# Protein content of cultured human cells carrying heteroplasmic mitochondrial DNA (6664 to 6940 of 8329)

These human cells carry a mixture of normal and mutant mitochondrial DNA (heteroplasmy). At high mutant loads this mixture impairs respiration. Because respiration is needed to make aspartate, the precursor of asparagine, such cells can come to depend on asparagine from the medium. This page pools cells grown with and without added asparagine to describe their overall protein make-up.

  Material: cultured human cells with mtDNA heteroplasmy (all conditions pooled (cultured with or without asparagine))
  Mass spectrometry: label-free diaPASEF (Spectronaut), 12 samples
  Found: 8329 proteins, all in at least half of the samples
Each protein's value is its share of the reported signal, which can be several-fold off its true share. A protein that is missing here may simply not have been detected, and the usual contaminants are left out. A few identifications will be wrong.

gene,accession,protein name,abundance (ppm),found in
PLCG1,P19174,"1-phosphatidylinositol 4,5-bisphosphate phosphodiesterase gamma-1",9,12/12
EFNB3,Q15768,Ephrin-B3,9,12/12
SUCO,Q9UBS9,SUN domain-containing ossification factor,9,12/12
PTAR1,Q7Z6K3,Protein prenyltransferase alpha subunit repeat-containing protein 1,9,11/12
RAVER2,Q9HCJ3,Ribonucleoprotein PTB-binding 2,9,12/12
CEP152,O94986,Centrosomal protein of 152 kDa,9,12/12
NQO2,P16083,Ribosyldihydronicotinamide dehydrogenase [quinone],9,11/12
SH3RF1,Q7Z6J0,E3 ubiquitin-protein ligase SH3RF1,9,12/12
INTS8,Q75QN2,Integrator complex subunit 8,9,12/12
MAP9,Q49MG5,Microtubule-associated protein 9,9,12/12
NFKBIB,Q15653,NF-kappa-B inhibitor beta,9,12/12
DNAJC25,Q9H1X3,DnaJ homolog subfamily C member 25,9,12/12
PCLAF,Q15004,PCNA-associated factor,9,12/12
TSPAN10,Q9H1Z9,Tetraspanin-10,9,12/12
GSTT1,P30711,Glutathione S-transferase theta-1,9,12/12
OARD1,Q9Y530,ADP-ribose glycohydrolase OARD1,9,12/12
PBX2,P40425,Pre-B-cell leukemia transcription factor 2,9,12/12
EDEM2,Q9BV94,ER degradation-enhancing alpha-mannosidase-like protein 2,9,12/12
FSD1,Q9BTV5,Fibronectin type III and SPRY domain-containing protein 1,9,12/12
POLR3E,Q9NVU0,DNA-directed RNA polymerase III subunit RPC5,9,12/12
AP5S1,Q9NUS5,AP-5 complex subunit sigma-1,9,12/12
TGS1,Q96RS0,Trimethylguanosine synthase,9,12/12
RNF139,Q8WU17,E3 ubiquitin-protein ligase RNF139,8.9,12/12
SLCO3A1,Q9UIG8,Solute carrier organic anion transporter family member 3A1,8.9,12/12
DEF8,Q6ZN54,Differentially expressed in FDCP 8 homolog,8.9,12/12
ZFP36L1,Q07352,mRNA decay activator protein ZFP36L1,8.9,12/12
TNKS,O95271,Poly [ADP-ribose] polymerase tankyrase-1,8.9,12/12
CEP63,Q96MT8,Centrosomal protein of 63 kDa,8.9,12/12
ABCD4,O14678,Lysosomal cobalamin transporter ABCD4,8.9,12/12
TBC1D12,O60347,TBC1 domain family member 12,8.9,12/12
CLCN3,P51790,H(+)/Cl(-) exchange transporter 3,8.9,12/12
ZBTB1,Q9Y2K1,Zinc finger and BTB domain-containing protein 1,8.9,12/12
POLR3C,Q9BUI4,DNA-directed RNA polymerase III subunit RPC3,8.9,12/12
SMPDL3A,Q92484,Cyclic GMP-AMP phosphodiesterase SMPDL3A,8.9,12/12
ZRSR2,Q15696,U2 small nuclear ribonucleoprotein auxiliary factor 35 kDa subunit-related protein 2,8.9,12/12
FAM185A,Q8N0U4,Protein FAM185A,8.9,12/12
MAX,P61244,Protein max,8.9,12/12
SLC25A42,Q86VD7,Mitochondrial coenzyme A transporter SLC25A42,8.9,10/12
OTUD5,Q96G74,OTU domain-containing protein 5,8.9,12/12
SC5D,O75845,Lathosterol oxidase,8.9,12/12
LSR,Q86X29,Lipolysis-stimulated lipoprotein receptor,8.9,12/12
POLR2F,P61218,"DNA-directed RNA polymerases I, II, and III subunit RPABC2",8.9,12/12
STAMBPL1,Q96FJ0,AMSH-like protease,8.9,12/12
BNIP3L,O60238,BCL2/adenovirus E1B 19 kDa protein-interacting protein 3-like,8.9,12/12
MYORG,Q6NSJ0,Myogenesis-regulating glycosidase,8.9,12/12
SAMD9,Q5K651,Sterile alpha motif domain-containing protein 9,8.9,12/12
TRAF3IP1,Q8TDR0,TRAF3-interacting protein 1,8.9,12/12
HDAC7,Q8WUI4,Histone deacetylase 7,8.9,12/12
PIAS1,O75925,E3 SUMO-protein ligase PIAS1,8.9,12/12
ING2,Q9H160,Inhibitor of growth protein 2,8.9,12/12
EPC1,Q9H2F5,Enhancer of polycomb homolog 1,8.9,12/12
SREBF1,P36956,Sterol regulatory element-binding protein 1,8.9,12/12
KIAA0753,Q2KHM9,Protein moonraker,8.8,11/12
WWP1,Q9H0M0,NEDD4-like E3 ubiquitin-protein ligase WWP1,8.8,12/12
C2orf72,A6NCS6,Uncharacterized protein C2orf72,8.8,12/12
MED6,O75586,Mediator of RNA polymerase II transcription subunit 6,8.8,12/12
BLOC1S2,Q6QNY1,Biogenesis of lysosome-related organelles complex 1 subunit 2,8.8,12/12
JMJD8,Q96S16,JmjC domain-containing protein 8,8.8,12/12
SLC25A23,Q9BV35,Mitochondrial adenyl nucleotide antiporter SLC25A23,8.8,12/12
B7Z3F8,B7Z3F8,Sodium/potassium-transporting ATPase subunit alpha,8.8,12/12
FCHSD1,Q86WN1,F-BAR and double SH3 domains protein 1,8.8,12/12
TAFAZZIN,Q16635,Tafazzin,8.8,12/12
MAL2,Q969L2,Protein MAL2,8.8,12/12
TMEM62,Q0P6H9,Transmembrane protein 62,8.8,12/12
KLF13,Q9Y2Y9,Krueppel-like factor 13,8.8,12/12
TMEM106C,Q9BVX2,Transmembrane protein 106C,8.8,12/12
PLK2,Q9NYY3,Serine/threonine-protein kinase PLK2,8.8,12/12
ANKRD52,Q8NB46,Serine/threonine-protein phosphatase 6 regulatory ankyrin repeat subunit C,8.8,12/12
USP54,Q70EL1,Ubiquitin carboxyl-terminal hydrolase 54,8.8,12/12
PDE8A,O60658,"High affinity cAMP-specific and IBMX-insensitive 3',5'-cyclic phosphodiesterase 8A",8.8,12/12
KLHL11,Q9NVR0,Kelch-like protein 11,8.8,11/12
SECISBP2L,Q93073,Selenocysteine insertion sequence-binding protein 2-like,8.8,12/12
SMPDL3B,Q92485,Acid sphingomyelinase-like phosphodiesterase 3b,8.8,12/12
PANK4,Q9NVE7,4'-phosphopantetheine phosphatase,8.8,12/12
PCBD2,Q9H0N5,Pterin-4-alpha-carbinolamine dehydratase 2,8.8,12/12
RNASEH1,O60930,Ribonuclease H1,8.8,12/12
RALGAPA2,Q2PPJ7,Ral GTPase-activating protein subunit alpha-2,8.8,12/12
CRTC1,Q6UUV9,CREB-regulated transcription coactivator 1,8.7,12/12
GNB1L,Q9BYB4,Guanine nucleotide-binding protein subunit beta-like protein 1,8.7,11/12
RABL6,Q3YEC7,Rab-like protein 6,8.7,12/12
ARSI,Q5FYB1,Arylsulfatase I,8.7,12/12
GGNBP2,Q9H3C7,Gametogenetin-binding protein 2,8.7,12/12
KIF20B,Q96Q89,Kinesin-like protein KIF20B,8.7,12/12
STX11,O75558,Syntaxin-11,8.7,12/12
DOCK6,Q96HP0,Dedicator of cytokinesis protein 6,8.7,12/12
IFFO2,Q5TF58,Intermediate filament family orphan 2,8.7,12/12
CDK17,Q00537,Cyclin-dependent kinase 17,8.7,12/12
FAM76A,Q8TAV0,Protein FAM76A,8.7,12/12
ZNF668,Q96K58,Zinc finger protein 668,8.7,12/12
PDPN,Q86YL7,Podoplanin,8.7,12/12
ADNP2,Q6IQ32,Activity-dependent neuroprotector homeobox protein 2,8.7,12/12
BOLA2,Q9H3K6,BolA-like protein 2,8.7,12/12
SYNJ1,A0A0D9SGJ6,phosphoinositide 5-phosphatase,8.7,12/12
ARRB1,P49407,Beta-arrestin-1,8.7,12/12
CNOT4,O95628,CCR4-NOT transcription complex subunit 4,8.7,12/12
VPS13B,Q7Z7G8,Intermembrane lipid transfer protein VPS13B,8.7,12/12
HSD17B8,Q92506,(3R)-3-hydroxyacyl-CoA dehydrogenase,8.7,12/12
TTC7A,Q9ULT0,Tetratricopeptide repeat protein 7A,8.7,12/12
ARSD,P51689,Arylsulfatase D,8.7,12/12
GABARAP,O95166,Gamma-aminobutyric acid receptor-associated protein,8.7,10/12
RPAP2,Q8IXW5,Putative RNA polymerase II subunit B1 CTD phosphatase RPAP2,8.7,12/12
PITHD1,Q9GZP4,PITH domain-containing protein 1,8.7,12/12
SDHAF3,Q9NRP4,"Succinate dehydrogenase assembly factor 3, mitochondrial",8.6,12/12
ZDHHC20,Q5W0Z9,Palmitoyltransferase ZDHHC20,8.6,12/12
MT1E,P04732,Metallothionein-1E,8.6,12/12
ADAMTS1,Q9UHI8,A disintegrin and metalloproteinase with thrombospondin motifs 1,8.6,12/12
TBC1D10A,Q9BXI6,TBC1 domain family member 10A,8.6,12/12
WIPI1,Q5MNZ9,WD repeat domain phosphoinositide-interacting protein 1,8.6,12/12
RNF123,Q5XPI4,E3 ubiquitin-protein ligase RNF123,8.6,12/12
ZFP90,Q8TF47,Zinc finger protein 90 homolog,8.6,12/12
ZNF460,Q14592,Zinc finger protein 460,8.6,12/12
ALG6,Q9Y672,"Dolichyl pyrophosphate Man9GlcNAc2 alpha-1,3-glucosyltransferase",8.6,12/12
ARHGEF6,Q15052,Rho guanine nucleotide exchange factor 6,8.6,12/12
PXDC1,Q5TGL8,PX domain-containing protein 1,8.6,12/12
RHBDF2,Q6PJF5,Inactive rhomboid protein 2,8.6,12/12
B4DZJ6,B4DZJ6,"cDNA FLJ54706, highly similar to Ubiquitin-associated protein 2-like",8.6,12/12
UFC1,Q9Y3C8,Ubiquitin-fold modifier-conjugating enzyme 1,8.6,12/12
ABL2,P42684,Tyrosine-protein kinase ABL2,8.6,12/12
LRRC14,Q15048,Leucine-rich repeat-containing protein 14,8.5,12/12
PTP4A1,Q93096,Protein tyrosine phosphatase type IVA 1,8.5,12/12
TTC39B,Q5VTQ0,Tetratricopeptide repeat protein 39B,8.5,11/12
KLHL42,Q9P2K6,Kelch-like protein 42,8.5,12/12
ZNF587,Q96SQ5,Zinc finger protein 587,8.5,12/12
SH2D5,Q6ZV89,SH2 domain-containing protein 5,8.5,12/12
MLLT3,P42568,Protein AF-9,8.5,12/12
BOD1,Q96IK1,Biorientation of chromosomes in cell division protein 1,8.5,12/12
TMT1B,Q6UX53,Thiol S-methyltransferase TMT1B,8.5,12/12
PARS2,Q7L3T8,"Probable proline--tRNA ligase, mitochondrial",8.5,12/12
DPH2,Q9BQC3,2-(3-amino-3-carboxypropyl)histidine synthase subunit 2,8.5,12/12
FAT3,Q8TDW7,Protocadherin Fat 3,8.5,12/12
LAMA4,Q5D044,"Laminin, alpha 4, isoform CRA_b",8.5,12/12
SLC22A5,O76082,Organic cation/carnitine transporter 2,8.5,12/12
SUPT20H,Q8NEM7,Transcription factor SPT20 homolog,8.5,12/12
TASOR2,Q5VWN6,Protein TASOR 2,8.5,12/12
PGGT1B,P53609,Geranylgeranyl transferase type-1 subunit beta,8.5,12/12
TMEM104,Q8NE00,Transmembrane protein 104,8.5,10/12
TRAF7,Q6Q0C0,E3 ubiquitin-protein ligase TRAF7,8.5,12/12
GIGYF1,O75420,GRB10-interacting GYF protein 1,8.5,12/12
FZD2,Q14332,Frizzled-2,8.5,12/12
ST6GALNAC3,Q8NDV1,"Alpha-N-acetylgalactosaminide alpha-2,6-sialyltransferase 3",8.5,12/12
AZI2,Q9H6S1,5-azacytidine-induced protein 2,8.5,12/12
MED29,Q9NX70,Mediator of RNA polymerase II transcription subunit 29,8.4,12/12
LAPTM4A,Q15012,Lysosomal-associated transmembrane protein 4A,8.4,6/12
FBXL3,Q9UKT7,F-box/LRR-repeat protein 3,8.4,12/12
MIS18BP1,Q6P0N0,Mis18-binding protein 1,8.4,12/12
MARVELD1,Q9BSK0,MARVEL domain-containing protein 1,8.4,12/12
ECSIT,Q9BQ95,"Evolutionarily conserved signaling intermediate in Toll pathway, mitochondrial",8.4,12/12
LZTR1,Q8N653,Leucine-zipper-like transcriptional regulator 1,8.4,12/12
GTSE1,Q9NYZ3,G2 and S phase-expressed protein 1,8.4,12/12
BEND5,Q7L4P6,BEN domain-containing protein 5,8.4,11/12
PTPN3,P26045,Tyrosine-protein phosphatase non-receptor type 3,8.4,12/12
ADCK5,Q3MIX3,Uncharacterized aarF domain-containing protein kinase 5,8.4,12/12
KAT6A,Q92794,Histone acetyltransferase KAT6A,8.4,12/12
AMMECR1L,Q6DCA0,AMMECR1-like protein,8.4,12/12
GPS2,Q13227,G protein pathway suppressor 2,8.3,12/12
BTBD10,Q9BSF8,BTB/POZ domain-containing protein 10,8.3,12/12
MASTL,Q96GX5,Serine/threonine-protein kinase greatwall,8.3,12/12
RNF6,Q9Y252,E3 ubiquitin-protein ligase RNF6,8.3,12/12
DMXL1,Q9Y485,DmX-like protein 1,8.3,12/12
TUT1,Q9H6E5,Speckle targeted PIP5K1A-regulated poly(A) polymerase,8.3,12/12
ARMCX2,Q7L311,Armadillo repeat-containing X-linked protein 2,8.3,12/12
C14orf119,Q9NWQ9,Uncharacterized protein C14orf119,8.3,10/12
XIAP,P98170,E3 ubiquitin-protein ligase XIAP,8.3,12/12
CCDC32,Q9BV29,Coiled-coil domain-containing protein 32,8.3,12/12
AKT3,Q9Y243,RAC-gamma serine/threonine-protein kinase,8.3,12/12
SLC25A44,Q96H78,Solute carrier family 25 member 44,8.3,12/12
ARMCX1,Q9P291,Armadillo repeat-containing X-linked protein 1,8.3,12/12
BORCS8,Q96FH0,BLOC-1-related complex subunit 8,8.3,11/12
ASMTL,O95671,Probable bifunctional dTTP/UTP pyrophosphatase/methyltransferase protein,8.3,12/12
ATP8B2,P98198,Phospholipid-transporting ATPase ID,8.3,11/12
VAMP4,O75379,Vesicle-associated membrane protein 4,8.3,12/12
ADAMTS15,Q8TE58,A disintegrin and metalloproteinase with thrombospondin motifs 15,8.3,12/12
RNF5,Q99942,E3 ubiquitin-protein ligase RNF5,8.3,12/12
CABIN1,Q9Y6J0,Calcineurin-binding protein cabin-1,8.3,12/12
RDH10,Q8IZV5,Retinol dehydrogenase 10,8.3,12/12
BTBD1,Q9H0C5,BTB/POZ domain-containing protein 1,8.2,10/12
SERPINB8,P50452,Serpin B8,8.2,12/12
ADCY3,O60266,Adenylate cyclase type 3,8.2,12/12
THBD,P07204,Thrombomodulin,8.2,12/12
FAM241A,Q8N8J7,Uncharacterized protein FAM241A,8.2,12/12
CENPQ,Q7L2Z9,Centromere protein Q,8.2,12/12
COQ4,Q9Y3A0,"Ubiquinone biosynthesis protein COQ4 homolog, mitochondrial",8.2,12/12
CPTP,Q5TA50,Ceramide-1-phosphate transfer protein,8.2,11/12
MAFK,O60675,Transcription factor MafK,8.2,12/12
FBRS,J3KNZ9,Fibrosin,8.2,12/12
SMYD2,Q9NRG4,N-lysine methyltransferase SMYD2,8.2,12/12
UBE2E3,Q969T4,Ubiquitin-conjugating enzyme E2 E3,8.2,12/12
LOC136321,A4D1Q5,Ribosomal protein L15,8.2,12/12
WDTC1,Q8N5D0,WD and tetratricopeptide repeats protein 1,8.2,12/12
GEMIN8,Q9NWZ8,Gem-associated protein 8,8.2,12/12
RNF7,Q9UBF6,RING-box protein 2,8.2,12/12
LRCH3,Q96II8,DISP complex protein LRCH3,8.2,12/12
CALHM2,Q9HA72,Calcium homeostasis modulator protein 2,8.2,12/12
TMCO3,Q6UWJ1,Transmembrane and coiled-coil domain-containing protein 3,8.2,12/12
WASF1,Q92558,Actin-binding protein WASF1,8.2,12/12
TENT2,Q6PIY7,Poly(A) RNA polymerase GLD2,8.2,12/12
JARID2,Q92833,Protein Jumonji,8.2,12/12
UBE3B,Q7Z3V4,Ubiquitin-protein ligase E3B,8.1,12/12
PIK3R1,A0A8V8TL10,Phosphatidylinositol 3-kinase regulatory subunit alpha,8.1,12/12
SLC17A5,Q9NRA2,Sialin,8.1,12/12
MAP3K3,Q99759,Mitogen-activated protein kinase kinase kinase 3,8.1,12/12
CFAP298,P57076,Cilia- and flagella-associated protein 298,8.1,12/12
NUS1,Q96E22,Dehydrodolichyl diphosphate synthase complex subunit NUS1,8.1,12/12
PIK3CD,O00329,"Phosphatidylinositol 4,5-bisphosphate 3-kinase catalytic subunit delta isoform",8.1,12/12
PWWP3A,Q2TAK8,PWWP domain-containing DNA repair factor 3A,8.1,12/12
AKR1C3,P42330,Aldo-keto reductase family 1 member C3,8.1,12/12
RPF1,Q9H9Y2,Ribosome production factor 1,8.1,12/12
RGMB,Q6NW40,Repulsive guidance molecule B,8.1,12/12
TBC1D7,Q9P0N9,TBC1 domain family member 7,8.1,12/12
NAV2,Q8IVL1,Neuron navigator 2,8.1,12/12
MTIF3,Q9H2K0,"Translation initiation factor IF-3, mitochondrial",8.1,12/12
SUV39H1,O43463,Histone-lysine N-methyltransferase SUV39H1,8.1,9/12
TRNAU1AP,Q9NX07,tRNA selenocysteine 1-associated protein 1,8.1,12/12
TRAPPC11,Q7Z392,Trafficking protein particle complex subunit 11,8.1,12/12
STARD3,Q14849,StAR-related lipid transfer protein 3,8.1,12/12
AGFG2,O95081,Arf-GAP domain and FG repeat-containing protein 2,8.1,12/12
FBXW8,Q8N3Y1,F-box/WD repeat-containing protein 8,8.1,12/12
TAX1BP1,Q86VP1,Tax1-binding protein 1,8.1,12/12
CNNM2,Q9H8M5,Metal transporter CNNM2,8.1,12/12
B4DTJ1,B4DTJ1,"cDNA FLJ59980, highly similar to Mps one binder kinase activator-like 2",8.1,12/12
ZBTB14,O43829,Zinc finger and BTB domain-containing protein 14,8.1,12/12
SPINDOC,Q9BUA3,Spindlin interactor and repressor of chromatin-binding protein,8.1,12/12
CENPH,Q9H3R5,Centromere protein H,8.1,12/12
RWDD4,Q6NW29,RWD domain-containing protein 4,8,11/12
HOMEZ,Q8IX15,Homeobox and leucine zipper protein Homez,8,12/12
LINGO2,Q7L985,Leucine-rich repeat and immunoglobulin-like domain-containing nogo receptor-interacting protein 2,8,12/12
PLEKHA2,Q9HB19,Pleckstrin homology domain-containing family A member 2,8,12/12
SNTA1,Q13424,Alpha-1-syntrophin,8,12/12
UBE2D1,P51668,Ubiquitin-conjugating enzyme E2 D1,8,12/12
STC2,O76061,Stanniocalcin-2,8,12/12
CWC25,Q9NXE8,Pre-mRNA-splicing factor CWC25 homolog,8,12/12
SLC25A35,Q3KQZ1,Solute carrier family 25 member 35,8,10/12
WDR83,Q9BRX9,WD repeat domain-containing protein 83,8,12/12
SEC14L2,O76054,SEC14-like protein 2,8,12/12
CENPV,Q7Z7K6,Centromere protein V,8,12/12
NAA80,Q93015,N-alpha-acetyltransferase 80,8,12/12
PDSS1,Q5T2R2,All trans-polyprenyl-diphosphate synthase PDSS1,8,12/12
HINT3,Q9NQE9,Adenosine 5'-monophosphoramidase HINT3,8,12/12
RIOK2,Q9BVS4,Serine/threonine-protein kinase RIO2,8,12/12
PYROXD1,Q8WU10,Pyridine nucleotide-disulfide oxidoreductase domain-containing protein 1,8,12/12
B3KRK8,B3KRK8,"cDNA FLJ34494 fis, clone HLUNG2005030, highly similar to VIMENTIN",8,11/12
ZNF511,Q8NB15,Zinc finger protein 511,8,12/12
RASA4B/RASA4,C9J798,Ras GTPase-activating protein 4B,8,12/12
HLA-E,P13747,"HLA class I histocompatibility antigen, alpha chain E",8,12/12
MEF2A,Q02078,Myocyte-specific enhancer factor 2A,8,12/12
ZNG1B,Q8IUF1,Zinc-regulated GTPase metalloprotein activator 1B,8,12/12
GALNT17,Q6IS24,Polypeptide N-acetylgalactosaminyltransferase 17,8,12/12
B7Z582,B7Z582,Annexin,8,12/12
DCAF5,Q96JK2,DDB1- and CUL4-associated factor 5,8,12/12
DDO,Q99489,D-aspartate oxidase,7.9,12/12
SLC43A1,O75387,Large neutral amino acids transporter small subunit 3,7.9,12/12
WDR62,O43379,WD repeat-containing protein 62,7.9,12/12
TTC38,Q5R3I4,Tetratricopeptide repeat protein 38,7.9,11/12
HIVEP1,P15822,Zinc finger protein 40,7.9,12/12
KATNB1,Q9BVA0,Katanin p80 WD40 repeat-containing subunit B1,7.9,12/12
NRG1,Q02297,"Pro-neuregulin-1, membrane-bound isoform",7.9,12/12
SMIM26,A0A096LP01,Small integral membrane protein 26,7.9,12/12
KIF16B,Q96L93,Kinesin-like protein KIF16B,7.9,12/12
FAM118A,Q9NWS6,Protein FAM118A,7.9,12/12
N4BP1,O75113,NEDD4-binding protein 1,7.9,12/12
CASP8,Q14790,Caspase-8,7.9,12/12
PTPN21,Q16825,Tyrosine-protein phosphatase non-receptor type 21,7.9,12/12
CYLN2,A0A140VJG6,"Cytoplasmic linker 2, isoform CRA_b",7.9,12/12
LPIN3,Q9BQK8,Phosphatidate phosphatase LPIN3,7.9,11/12
CTSK,P43235,Cathepsin K,7.9,12/12
WDR35,Q9P2L0,WD repeat-containing protein 35,7.9,12/12
MIGA2,Q7L4E1,Mitoguardin 2,7.9,12/12
TTMP,Q5BVD1,TPA-induced transmembrane protein,7.9,12/12
SIK2,Q9H0K1,Serine/threonine-protein kinase SIK2,7.9,12/12
ASH1L,Q9NR48,Histone-lysine N-methyltransferase ASH1L,7.8,12/12
ATG2A,Q2TAZ0,Autophagy-related protein 2 homolog A,7.8,12/12
ZKSCAN8,Q15776,Zinc finger protein with KRAB and SCAN domains 8,7.8,12/12
PHLDA3,Q9Y5J5,Pleckstrin homology-like domain family A member 3,7.8,12/12
CEP85L,Q5SZL2,Centrosomal protein of 85 kDa-like,7.8,12/12
NADK,O95544,NAD kinase,7.8,12/12
ERICH1,Q86X53,Glutamate-rich protein 1,7.8,12/12
A0A1W2PQ13,A0A1W2PQ13,Major facilitator superfamily domain containing 14A,7.8,12/12